Lipid species of the canine mammary tumour cell line CMT27 by negative-mode LC-MS

CMT27 is an established canine mammary tumour cell line. Untreated cultured cells were washed free of medium, extracted with an MTBE-based protocol and analysed by untargeted reversed-phase LC-MS in negative ion mode, to describe lipid composition across a panel of canine lines studied for ferroptosis, a cell death driven by peroxidation of polyunsaturated lipids.

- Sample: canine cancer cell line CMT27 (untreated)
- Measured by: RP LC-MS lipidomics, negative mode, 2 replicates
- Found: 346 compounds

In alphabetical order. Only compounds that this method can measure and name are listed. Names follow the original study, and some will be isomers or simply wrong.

- Arachidonic acid
- CL 16:0_16:0_16:0_18:1
- CL 16:0_16:0_16:1_18:1 (tentative)
- CL 16:0_16:0_18:1_18:1
- CL 16:0_16:0_18:1_20:4 (tentative)
- CL 16:0_16:1_16:1_18:1 (tentative)
- CL 16:0_16:1_16:1_22:6 (tentative)
- CL 16:0_16:1_18:1_18:1
- CL 16:0_16:1_18:1_20:4 (tentative)
- CL 16:0_18:0_18:1_18:1
- CL 16:0_18:1_18:1_18:1
- CL 16:0_18:1_18:1_20:4 (tentative)
- CL 16:1_16:1_16:1_18:1 (tentative)
- CL 16:1_16:1_18:1_18:1
- CL 16:1_16:1_18:1_18:2
- CL 16:1_16:1_18:1_18:4 (tentative)
- CL 16:1_16:1_18:1_20:4 (tentative)
- CL 16:1_16:1_18:1_22:4 (tentative)
- CL 16:1_18:1_18:1_18:1
- CL 16:1_18:1_18:1_18:2
- CL 16:1_18:1_18:2_18:2
- CL 16:1_18:1_18:2_20:4
- CL 18:0_18:1_18:1_18:1 (tentative)
- CL 18:1_18:1_18:1_18:1
- CL 18:1_18:1_18:1_18:2
- CL 18:1_18:1_18:1_20:4 (tentative)
- CL 18:1_18:1_18:2_18:2
- CL 18:1_18:1_18:2_20:4 (tentative)
- CL 18:1_18:2_18:2_18:2
- CL 18:1_18:2_18:2_20:4
- DHA
- Eicosatrienoic acid
- Eicosenoic acid
- EPA
- FA 16:1
- FA 18:1
- FA 18:2
- FA 20:2
- FA 22:4
- LPC 16:0
- LPC 16:1
- LPC 18:0
- LPC 18:1
- LPE 16:0
- LPE 16:1
- LPE 18:0
- LPE 18:1
- LPE 20:2
- LPE 20:4
- LPE 22:4
- LPE 22:5
- LPE 24:1
- LPE O-18:1
- LPE P-16:0
- LPE P-20:0
- LPG 16:0
- LPG 18:1
- LPG 22:6
- LPI 18:0
- LPI 18:1
- LPI 20:3
- LPI 20:4
- LPS 18:1
- Palmitic acid
- PC 14:0_14:0
- PC 14:0_14:1
- PC 14:0_16:0
- PC 14:0_16:1
- PC 14:1_16:1
- PC 14:1_20:4
- PC 15:0_16:0
- PC 15:0_16:1
- PC 15:1_16:1
- PC 15:1_18:2
- PC 16:0_16:0
- PC 16:0_16:1
- PC 16:0_17:1
- PC 16:0_18:0
- PC 16:0_18:1
- PC 16:0_18:3
- PC 16:0_20:0
- PC 16:0_20:3
- PC 16:0_20:4
- PC 16:0_20:5
- PC 16:0_22:1
- PC 16:0_22:6
- PC 16:0_24:0
- PC 16:0_24:1
- PC 16:1_16:1
- PC 16:1_17:1
- PC 16:1_18:1
- PC 16:1_18:2
- PC 16:1_18:3
- PC 16:1_20:4
- PC 16:1_20:5
- PC 16:1_22:6
- PC 17:0_18:0
- PC 17:1_18:1
- PC 17:1_20:2
- PC 17:1_20:4
- PC 18:0_18:1
- PC 18:0_18:3
- PC 18:0_18:4
- PC 18:0_20:4
- PC 18:0_20:5
- PC 18:0_22:3
- PC 18:0_22:4
- PC 18:0_22:5
- PC 18:0_22:6
- PC 18:0_24:4
- PC 18:1_18:1
- PC 18:1_18:2
- PC 18:1_19:0
- PC 18:1_19:1
- PC 18:1_20:1
- PC 18:1_20:2
- PC 18:1_20:4
- PC 18:1_20:5
- PC 18:1_22:1
- PC 18:1_22:2
- PC 18:1_22:4
- PC 18:1_22:5
- PC 18:1_22:6
- PC 18:1_24:0
- PC 18:1_24:1
- PC 18:1_24:2
- PC 19:0_20:2
- PC 20:1_20:3
- PC 20:3_20:4
- PC 20:4_20:4
- PC 20:4_22:5
- PC 20:4_22:6
- PC O-16:0/14:0
- PC O-16:0/16:0
- PC O-16:0/16:1
- PC O-16:0/20:4
- PC O-16:0/22:1
- PC O-16:1/18:1
- PC O-18:0/16:0
- PC O-18:0/18:1
- PC O-18:0/20:4
- PC O-18:0/22:1
- PC O-18:0/22:4
- PC O-18:1/16:0
- PC O-18:1/16:1
- PC O-18:1/20:4
- PC O-20:0/16:0
- PC O-22:0/16:0
- PC P-16:0/16:0
- PC P-16:0/20:4
- PC P-16:1/18:1	seen in 1 of 2
- PC P-16:1/22:4
- PC P-18:1/20:4
- PE 14:0_16:0
- PE 14:0_16:1
- PE 14:0_20:4
- PE 16:0/16:0
- PE 16:0_16:1
- PE 16:0_17:1
- PE 16:0_18:0
- PE 16:0_18:1
- PE 16:0_18:3
- PE 16:0_20:3
- PE 16:0_20:4
- PE 16:0_20:5
- PE 16:0_22:6
- PE 16:1_16:1
- PE 16:1_17:1
- PE 16:1_18:1
- PE 16:1_18:2
- PE 16:1_20:3
- PE 16:1_20:4
- PE 16:1_20:5
- PE 16:1_22:5
- PE 16:1_22:6
- PE 17:0_18:0
- PE 17:0_20:3
- PE 17:0_20:4
- PE 17:1_18:1
- PE 18:0_18:1
- PE 18:0_18:2
- PE 18:0_20:1
- PE 18:0_20:2
- PE 18:0_20:4
- PE 18:0_20:5
- PE 18:0_22:4
- PE 18:0_22:5
- PE 18:0_22:6
- PE 18:0_24:4
- PE 18:0_24:5 (tentative)
- PE 18:0_24:6 (tentative)	seen in 1 of 2
- PE 18:1/18:1
- PE 18:1_18:2
- PE 18:1_19:0
- PE 18:1_20:1
- PE 18:1_20:4
- PE 18:1_20:5
- PE 18:1_22:0
- PE 18:1_22:1
- PE 18:1_22:6
- PE 18:1_24:0
- PE 18:1_24:1
- PE 18:2_24:0
- PE 18:2_24:1
- PE 19:0_20:2
- PE 20:0_20:4
- PE 20:2_22:2
- PE 20:3_24:0
- PE 20:4_22:0
- PE 20:4_24:0
- PE 20:4_24:1
- PE 22:4_24:0
- PE 22:6_24:0
- PE O-16:0/16:0
- PE O-16:0/18:1
- PE O-16:0/20:2
- PE O-16:1/16:0
- PE O-16:1/16:1
- PE O-16:1/18:1
- PE O-18:0/16:0
- PE O-18:0/20:2
- PE O-18:0/22:2
- PE O-18:1/16:0
- PE O-18:1/18:1
- PE O-18:1/20:0
- PE O-18:1/20:1
- PE O-18:1/20:2
- PE O-18:1/22:1
- PE O-18:1/22:2
- PE O-18:1/22:4
- PE O-20:1/16:0
- PE O-20:1/22:4
- PE O-22:1/20:4
- PE P-16:0/17:1
- PE P-16:0/18:3
- PE P-16:0/20:4
- PE P-16:0/20:5
- PE P-16:0/22:4
- PE P-16:1/20:4
- PE P-18:0/17:0
- PE P-18:0/17:1
- PE P-18:0/19:1
- PE P-18:0/20:4
- PE P-18:0/20:5
- PE P-18:0/22:5
- PE P-18:1/16:1
- PE P-18:1/18:1
- PE P-18:1/18:2
- PE P-18:1/20:2
- PE P-18:1/20:4
- PE P-18:1/20:5
- PE P-18:1/22:2
- PE P-18:1/22:4
- PE P-18:1/22:5
- PE P-18:1/22:6
- PE P-20:0/20:4
- PE P-20:0/22:6
- PE P-20:1/22:1
- PE P-20:1/22:2
- PE P-20:1/22:5
- PE P-22:1/20:4
- PG 14:0_18:1
- PG 15:0_18:1
- PG 16:0/16:0
- PG 16:0_18:1
- PG 16:0_20:4
- PG 16:0_22:6
- PG 16:1_22:6
- PG 17:0_18:1
- PG 18:1/18:1
- PG 18:1_18:2
- PG 18:1_22:5
- PG 18:2_22:6
- PG 20:3_22:6
- PG 20:4_22:6
- PG 20:5_22:6
- PG 22:6_22:6
- PI 14:1_16:0
- PI 14:1_18:0
- PI 16:0_18:1
- PI 16:0_20:3
- PI 16:0_20:4
- PI 16:0_22:6
- PI 16:0_24:4
- PI 16:1_16:1
- PI 16:1_18:1
- PI 16:1_20:4
- PI 17:0_20:4
- PI 17:1_20:4
- PI 18:0_18:1
- PI 18:0_18:2
- PI 18:0_20:4
- PI 18:0_22:3
- PI 18:0_22:4
- PI 18:0_22:6
- PI 18:1_18:1
- PI 18:1_20:2
- PI 18:1_20:3
- PI 18:1_20:4
- PI 18:1_20:5
- PI 18:1_22:5
- PI 18:1_22:6
- PI 20:4_20:4
- PI O-18:1_20:4
- PS 14:0_16:0
- PS 14:1_16:0	seen in 1 of 2
- PS 16:0_16:0
- PS 16:0_16:1
- PS 16:0_18:0
- PS 16:0_20:3
- PS 16:0_20:4
- PS 16:1_17:0	seen in 1 of 2
- PS 16:1_18:1
- PS 16:1_19:1
- PS 17:1_18:0
- PS 18:0_18:1
- PS 18:0_20:1
- PS 18:0_20:2
- PS 18:0_20:3
- PS 18:0_22:4
- PS 18:0_24:6
- PS 18:1_18:1
- PS 18:1_18:2
- PS 18:1_18:4
- PS 18:1_19:1
- PS 18:1_20:4
- PS 18:1_22:0
- PS 18:1_22:1
- PS 18:1_24:0
- PS 18:1_24:1
- PS 18:2_20:3
- PS 19:1_20:4 (tentative)
- PS 20:1_20:2
- PS 20:3_20:3
- PS 20:3_20:4
- PS 20:3_22:5
- PS 20:3_22:6
- PS 20:4_24:1
- PS O-16:1_20:4	seen in 1 of 2
- PS O-18:1_16:1
- PS O-18:1_18:1
- PS O-18:1_20:4
- PS P-18:1_16:1
- PS P-18:1_18:1
- PS P-18:1_20:4
- Stearic acid

Very-long-chain species such as PE 22:6_24:0 and PE 22:4_24:0 appear alongside the more common 16- and 18-carbon combinations. Polyunsaturated chains (20:4, 22:5, 22:6) are found in PE, PC, PI, PS and PG, and cardiolipins are well represented.